## Epsin 1 (EPN1), Equus caballus

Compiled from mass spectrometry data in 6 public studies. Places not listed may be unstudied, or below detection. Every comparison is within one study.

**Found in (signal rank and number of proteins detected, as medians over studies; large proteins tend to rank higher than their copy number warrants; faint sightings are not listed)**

  right atrium	rank 1600 of 4800 (1 study)
  right ventricle	rank 1700 of 4600 (1 study)
  left ventricle	rank 1700 of 4500 (1 study)
  left atrium	rank 1700 of 3100 (3 studies, 1600 to 1900)
  myofibroblasts	rank 1900 of 3200 (1 study)
  articular cartilage	rank 1900 of 3000 (1 study)
  superficial digital flexor tendon	rank 2700 of 4600 (1 study)
  deep digital flexor tendon	rank 2500 of 3900 (1 study)